Title: Arabidopsis thaliana AIG2LB, AIG2-like protein B [Q9FIX1]

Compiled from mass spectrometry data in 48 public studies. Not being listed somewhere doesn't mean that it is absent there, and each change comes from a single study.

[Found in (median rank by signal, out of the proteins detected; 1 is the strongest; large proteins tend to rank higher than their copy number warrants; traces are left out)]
  leaf epidermis — rank 300 of 3700 (1 study)
  leaf epidermis (Arabidopsis thaliana with Fusarium graminearum) — rank 360 of 3600 (1 study)
  cell suspension culture — rank 880 of 4800 (1 study)
  cultured cells — rank 770 of 3500 (3 studies, 180 to 1800)
  whole plant — rank 1000 of 4600 (5 studies, 640 to 3000)
  seed — rank 1300 of 7800 (1 study)
  seedling — rank 1200 of 4200 (16 studies, middle half 840 to 1900)
  shoot — rank 1500 of 5200 (4 studies, 960 to 4300)
  leaf — rank 1400 of 2800 (9 studies, middle half 940 to 1500)
  root — rank 2100 of 5700 (6 studies, 560 to 5000)
  dry seed — rank 1900 of 2800 (1 study)

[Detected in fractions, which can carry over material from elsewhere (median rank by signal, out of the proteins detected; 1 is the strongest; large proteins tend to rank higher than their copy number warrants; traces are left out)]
  hypocotyl, cytosol — rank 530 of 2900 (1 study)
  leaf apoplast, apoplastic fluid (Arabidopsis thaliana with Albugo laibachii) — rank 560 of 2000 (1 study)
  cell suspension culture, soluble fraction — rank 1000 of 6000 (1 study)
  seed, monosomes — rank 1100 of 6300 (1 study)

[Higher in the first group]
  leaves of 28-day-old Arabidopsis thaliana plants | pNHP2 line vs wild type | 1.6× (n=3)
  seedlings of Arabidopsis thaliana Col-0 | 150 mM NaCl for 2 days vs untreated, in Col-0 | 1.7× (n=3)
  whole Arabidopsis thaliana plants | var1-1 mutant vs wild type, under cold stress at 12 °C | 3.4× (n=3)
  Arabidopsis thaliana plants | carbon starvation vs control with carbon, in atg7 knockout | 1.7× (n=4)

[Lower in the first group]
  Arabidopsis thaliana suspension cell cultures | phosphate vs phosphate-starved | 2.4× (n=4)
  Arabidopsis thaliana suspension cell cultures | phosphite vs phosphate-starved | 2.5× (n=4)
  dry seeds of Arabidopsis thaliana | YFP-AFP2 overexpression vs dwa1 dwa2 double mutant, both in dwa1 dwa2 background | 3.5× (n=3)
  whole seedlings of Arabidopsis thaliana Col-0 grown 3 days in the dark | 72 h white light vs 0 h (etiolated) | 3.5× (n=3)
  whole seedlings of Arabidopsis thaliana Col-0 grown 3 days in the dark | 96 h white light vs 0 h (etiolated) | 3.6× (n=3)